**purL Phosphoribosylformylglycinamidine synthase subunit PurL, Mycobacterium tuberculosis**

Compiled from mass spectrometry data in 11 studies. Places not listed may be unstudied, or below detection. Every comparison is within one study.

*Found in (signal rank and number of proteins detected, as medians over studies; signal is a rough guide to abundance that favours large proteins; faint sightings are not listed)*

* cultured cells; #440 of 2100 (10 studies, middle half 260 to 620)

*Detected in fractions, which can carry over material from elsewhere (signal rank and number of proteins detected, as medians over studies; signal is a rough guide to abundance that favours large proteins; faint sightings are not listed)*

* cultured cells, culture medium; #210 of 780 (1 study)

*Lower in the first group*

* culture filtrate of Mycobacterium tuberculosis clinical isolate S169 cultures; acid stress pH 4.5 vs pH 6.5: quantified only in pH 6.5 (n=3)